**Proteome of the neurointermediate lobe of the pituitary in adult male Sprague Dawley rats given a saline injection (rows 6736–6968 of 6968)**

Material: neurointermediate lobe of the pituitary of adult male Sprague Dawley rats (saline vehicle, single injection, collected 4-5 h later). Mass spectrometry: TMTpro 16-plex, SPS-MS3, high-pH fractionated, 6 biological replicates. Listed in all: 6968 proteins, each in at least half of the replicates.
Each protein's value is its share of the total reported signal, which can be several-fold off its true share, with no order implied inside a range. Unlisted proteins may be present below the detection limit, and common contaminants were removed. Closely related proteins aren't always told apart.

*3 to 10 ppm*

| gene name | name |
| --- | --- |
| A0A8I6ACJ3 | Uncharacterized protein |
| A0A8I6ASH7 | Uncharacterized protein |
| A0A8I6GM53 | Uncharacterized protein |
| Acot13 | Acyl-CoA thioesterase 13 |
| Ado | 2-aminoethanethiol dioxygenase |
| Akr7a3 | Aldo-keto reductase family 7 member A3 |
| Alkbh6 | AlkB homolog 6 |
| Ankrd54 | Ankyrin repeat domain-containing protein 54 |
| Ap4m1 | AP-4 complex subunit mu-1 |
| Apaf1 | Apoptotic protease-activating factor 1 |
| Apoc2 | Apolipoprotein C-II |
| Arhgap24 | Rho GTPase-activating protein 24 |
| Atp11b | ATPase phospholipid-transporting 11B (putative) |
| Atp13a2 | ATPase cation-transporting 13A2 |
| Atp23 | Mitochondrial inner membrane protease ATP23 |
| B9d2 | B9 domain-containing protein 2 |
| Bcar3 | Breast cancer anti-estrogen resistance protein 3 homolog |
| Bloc1s2 | Biogenesis of lysosome-related organelles complex-1 subunit 2 |
| Bmpr2 | Receptor protein serine/threonine kinase |
| Bst2 | Bone marrow stromal antigen 2 |
| Bysl | Bystin |
| C4b | Complement C4B (Chido blood group) |
| Cacna1e | Voltage-dependent R-type calcium channel subunit alpha-1E |
| Cdh4 | Cadherin-4 |
| Cdk16 | Cyclin-dependent kinase 16 |
| Cebpz | CCAAT/enhancer-binding protein zeta |
| Cep68 | Centrosomal protein 68 |
| Chd3 | Chromodomain helicase DNA-binding protein 3 |
| Chka | Choline kinase alpha |
| Cldn10 | Claudin |
| Cldn3 | Claudin-3 |
| Clec2g | C-type lectin domain family 2, member G |
| Cntn6 | Contactin-6 |
| Cuta | Protein CutA |
| Cxxc1 | CXXC finger protein 1 |
| Degs1 | Sphingolipid delta(4)-desaturase DES1 |
| Dennd1a | DENN domain-containing 1A |
| Derl2 | Derlin 2 |
| Dgkh | Diacylglycerol kinase |
| Dph5 | Diphthine methyl ester synthase |
| Dyrk1b | Dual-specificity kinase |
| Eci3 | Enoyl-Coenzyme A delta isomerase 3 |
| ENSRNOG00000063707 | Ig-like domain-containing protein |
| ENSRNOG00000066380 | Ig-like domain-containing protein |
| Ercc4 | ERCC excision repair 4, endonuclease catalytic subunit |
| Etnk1 | Ethanolamine kinase 1 |
| Fbxw17 | F-box and WD-40 domain protein 17 |
| Fhip1b | FHF complex subunit HOOK-interacting protein 1B |
| Fhl3 | Four and a half LIM domains 3 |
| Frs2 | Fibroblast growth factor receptor substrate 2 |
| Ftsj1 | Putative tRNA (cytidine(32)/guanosine(34)-2'-O)-methyltransferase |
| Fuz | Protein fuzzy homolog |
| Fzd1 | Frizzled-1 |
| Ggcx | Vitamin K-dependent gamma-carboxylase |
| Glce | Heparosan-N-sulfate-glucuronate 5-epimerase |
| Gpat3 | Glycerol-3-phosphate acyltransferase 3 |
| Gpn1 | GPN-loop GTPase |
| Gpn3 | GPN-loop GTPase 3 |
| Gramd1a | Protein Aster-A |
| Hdac4 | Histone deacetylase 4 |
| Hspbap1 | HSPB1-associated protein 1 |
| Htra1 | Serine protease HTRA1 |
| Ifit1bl | Interferon-induced protein with tetratricopeptide repeats 1B-like |
| Ing4 | Inhibitor of growth family, member 4 |
| Ireb2 | Iron-responsive element-binding protein 2 |
| Ivns1abp | Influenza virus NS1A binding protein |
| Kcnh1 | Voltage-gated delayed rectifier potassium channel KCNH1 |
| Kif1c | Kinesin-like protein KIF1C |
| Kif21b | Kinesin-like protein KIF21B |
| Klhl36 | Kelch-like protein 36 |
| Lgals5 | Galectin-5 |
| Lhx3 | LIM homeobox 3 |
| Lpcat3 | Lysophospholipid acyltransferase 5 |
| Lsm3 | U6 snRNA-associated Sm-like protein LSm3 |
| Lurap1 | Leucine-rich adaptor protein 1 |
| Lyn | Tyrosine-protein kinase Lyn |
| Maco1 | Macoilin |
| Maip1 | m-AAA protease-interacting protein 1, mitochondrial |
| Mapk11 | Mitogen-activated protein kinase |
| Mbd2 | Methyl-CpG-binding domain protein 2 |
| Med17 | Mediator of RNA polymerase II transcription subunit 17 |
| Metrnl | Meteorin-like protein |
| Mettl17 | Methyltransferase-like 17 |
| Mfsd1 | Major facilitator superfamily domain-containing 1 |
| Mien1 | Migration and invasion enhancer 1 |
| Mpp7 | MAGUK p55 subfamily member 7 |
| Mpzl1 | Myelin protein zero-like protein 1 |
| Mroh1 | Maestro heat-like repeat family member 1 |
| Mrpl42 | 28S ribosomal protein L42, mitochondrial |
| Mt1 | Metallothionein-1 |
| Mthfsd | Methenyltetrahydrofolate synthetase domain-containing |
| Mtmr3 | Myotubularin-related protein 3 |
| Mvb12b | Multivesicular body subunit 12B |
| Myl3 | Myosin light chain 3 |
| Myorg | Myogenesis-regulating glycosidase |
| Mzt1 | Mitotic spindle organizing protein 1 |
| N4bp2l1 | NEDD4-binding protein 2-like 1 |
| Nme7 | Nucleoside diphosphate kinase 7 |
| Nop9 | NOP9 nucleolar protein |
| Npm3 | Nucleophosmin/nucleoplasmin, 3 |
| Ogfod3 | 2-oxoglutarate and iron-dependent oxygenase domain-containing protein 3 |
| Orai1 | Calcium release-activated calcium channel protein 1 |
| Osbpl9 | Oxysterol-binding protein-like 9 |
| Otub2 | OTU deubiquitinase, ubiquitin aldehyde-binding 2 |
| Paxip1 | PAX-interacting protein 1 |
| Pbx1 | PBX homeobox 1 |
| Pcolce | Pcolce protein |
| Pde4a | Phosphodiesterase |
| Pdgfd | Platelet-derived growth factor D |
| Peg10 | Paternally-expressed 10 |
| Pex6 | Peroxisomal ATPase PEX6 |
| Phip | Pleckstrin homology domain-interacting protein |
| Pigx | GPI alpha-1,4-mannosyltransferase I, stabilizing subunit |
| Pik3ap1 | Phosphoinositide-3-kinase adaptor protein 1 |
| Pja1 | Praja ring finger ubiquitin ligase 1 |
| Pklr | Pyruvate kinase |
| Pla2g2a | Phospholipase A2, membrane associated |
| Plcg2 | 1-phosphatidylinositol 4,5-bisphosphate phosphodiesterase gamma |
| Pnck | Calcium/calmodulin-dependent protein kinase type 1B |
| Pold3 | DNA polymerase delta 3, accessory subunit |
| Polr1c | DNA-directed RNA polymerases I and III subunit RPAC1 |
| Polr3c | DNA-directed RNA polymerase III subunit RPC3 |
| Ppp1r14c | Protein phosphatase 1 regulatory subunit 14C |
| Ppp4r4 | Protein phosphatase 4, regulatory subunit 4 |
| Psd | PH and SEC7 domain-containing protein 1 |
| Ptov1 | Prostate tumor-overexpressed gene 1 protein homolog |
| R3hdm2 | R3H domain-containing 2 |
| Rac2 | Rac family small GTPase 2 |
| Ranbp10 | RAN-binding protein 10 |
| Rbfa | RCG20569, isoform CRA_b |
| Rbms1 | RNA-binding motif, single-stranded-interacting protein 1 |
| Rfc4 | Replication factor C (Activator 1) 4 (Predicted), isoform CRA_a |
| Rfk | Riboflavin kinase |
| RGD1561149 | Similar to mKIAA1522 protein |
| Rit2 | GTP-binding protein Rit2 |
| Rnf13 | E3 ubiquitin-protein ligase RNF13 |
| Rnf7 | Ring finger protein 7 |
| Rps6ka4 | Ribosomal protein S6 kinase |
| Samd14 | Sterile alpha motif domain-containing protein 14 |
| Samd4b | Sterile alpha motif domain-containing 4B |
| Sbno1 | Protein strawberry notch homolog 1 |
| Scamp2 | Secretory carrier membrane protein 2 |
| Sema3f | Sema domain, immunoglobulin domain (Ig), short basic domain, secreted, (Semaphorin) 3 F (Predicted), isoform CRA_b |
| Setd2 | [Histone H3]-lysine(36) N-trimethyltransferase |
| Sft2d3 | Vesicle transport protein |
| Sgsh | N-sulfoglucosamine sulfohydrolase |
| Sh3rf1 | E3 ubiquitin-protein ligase SH3RF1 |
| Shf | Src homology 2 domain-containing F |
| Slc29a1 | Equilibrative nucleoside transporter 1 |
| Slc35e1 | Solute carrier family 35 member E1 |
| Slc7a4 | Solute carrier family 7, member 4 |
| Slc9a8 | Sodium/hydrogen exchanger |
| Smad1 | Mothers against decapentaplegic homolog |
| Smug1 | Single-strand selective monofunctional uracil-DNA glycosylase |
| Smyd4 | SET and MYND domain-containing protein 4 |
| Snupn | Snurportin-1 |
| Snx21 | Sorting nexin family member 21 |
| Sorcs2 | Sortilin-related VPS10 domain-containing receptor 2 |
| Ssh1 | Slingshot protein phosphatase 1 |
| Ssh3 | Protein phosphatase Slingshot homolog 3 |
| St8sia1 | ST8 alpha-N-acetyl-neuraminide alpha-2,8-sialyltransferase 1 |
| Sumo1 | Small ubiquitin-related modifier 1 |
| Tada3 | Transcriptional adapter 3 |
| Taf4 | TATA-box binding protein associated factor 4 |
| Taf6l | TAF6-like RNA polymerase II, p300/CBP-associated factor (PCAF)-associated factor (Predicted) |
| Tbc1d1 | TBC1 domain family member 1 |
| Tbc1d22b | TBC domain-containing protein |
| Tcp11l2 | T-complex protein 11-like protein 2 |
| Tdrp | Testis development-related protein |
| Tep1 | Telomerase protein component 1 |
| Tgfbr1 | TGF-beta receptor type-1 |
| Tinagl1 | Tubulointerstitial nephritis antigen-like |
| Tmem119 |  |
| Tmem38b | Trimeric intracellular cation channel type B |
| Tnfaip6 | Tumor necrosis factor-inducible gene 6 protein |
| Tnrc6c | Trinucleotide repeat-containing adaptor 6C |
| Toe1 | Target of EGR1, exonuclease |
| Tram1 | Translocating chain-associated membrane protein 1 |
| Trmt2a | tRNA methyltransferase 2 homolog A |
| Tsc22d4 | TSC22 domain family protein 4 |
| Tspan15 | Tetraspanin |
| Ttc33 | Tetratricopeptide repeat domain 33 |
| Tyw3 | tRNA wybutosine-synthesizing protein 3 homolog |
| Ubac2 | UBA domain-containing 2 |
| Ube2g1 | Ubiquitin-conjugating enzyme E2 G1 |
| Ubn2 | Ubinuclein-2 |
| Uhrf2 | RING-type E3 ubiquitin transferase |
| Usp28 | Ubiquitin carboxyl-terminal hydrolase 28 |
| Wscd1 | Sialate:O-sulfotransferase 1 |
| Wwp2 | WW domain-containing E3 ubiquitin protein ligase 2 |
| Xiap | E3 ubiquitin-protein ligase XIAP |
| Xylt2 | Protein xylosyltransferase |
| Yipf6 | Protein YIPF6 |
| Zfyve21 | Zinc finger FYVE domain-containing protein 21 |

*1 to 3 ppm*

| gene | protein |
| --- | --- |
| Abcc9 | ATP-binding cassette sub-family C member 9 |
| Antxr1 | Anthrax toxin receptor 1 |
| Arhgef25 | Rho guanine nucleotide exchange factor 25 |
| Ca11 | Carbonic anhydrase 11 |
| Caly | Neuron-specific vesicular protein calcyon |
| Cdc42bpg | Non-specific serine/threonine protein kinase |
| Col5a2 | Collagen type V alpha 2 chain |
| Csnk1d | Casein kinase I isoform delta |
| ENSRNOG00000071026 | Ig-like domain-containing protein |
| Fbxw5 | F-box/WD repeat-containing protein 5 |
| Gdf1 | Ceramide synthase 1 |
| Kcna4 | Potassium voltage-gated channel subfamily A member 4 |
| Lrrc49 | Leucine-rich repeat-containing 49 |
| Mdn1 | Midasin AAA ATPase 1 |
| Men1 | Menin |
| Mib2 | E3 ubiquitin-protein ligase MIB2 |
| Mrps12 | Mitochondrial ribosomal protein S12 |
| Napepld | N-acyl-phosphatidylethanolamine-hydrolyzing phospholipase D |
| Nrm | Nurim |
| Nyap2 | Neuronal tyrosine-phosphorylated phosphoinositide-3-kinase adaptor 2 |
| Ppia-ps13 | Peptidyl-prolyl cis-trans isomerase |
| Psmf1 | Proteasome inhibitor PI31 subunit |
| Pwwp4 | Similar to melanoma ubiquitous mutated protein |
| Rfx3 | Regulatory factor X3 |
| Ring1 | E3 ubiquitin-protein ligase RING1 |
| Rpl37 | Large ribosomal subunit protein eL37 |
| Shroom4 | Shroom family member 4 |
| Sorcs1 | Sortilin-related VPS10 domain-containing receptor 1 |
| Sox13 | SRY-box transcription factor 13 |
| Tcirg1 | V-type proton ATPase subunit a |
| Tmem260 | Transmembrane protein 260 |
| Tmem59l | Transmembrane protein 59-like |
| Tmtc4 | Transmembrane O-mannosyltransferase targeting cadherins 4 |
| Trim9 | E3 ubiquitin-protein ligase TRIM9 |
| Ube2e2 | Ubiquitin-conjugating enzyme E2E 2 |
| Unc93b1 | Unc-93 homolog B1, TLR-signaling regulator |
| Usp16 | Ubiquitin carboxyl-terminal hydrolase 16 |
| Zdhhc2 | Palmitoyltransferase ZDHHC2 |
| Znf672 | Zinc finger protein 672 |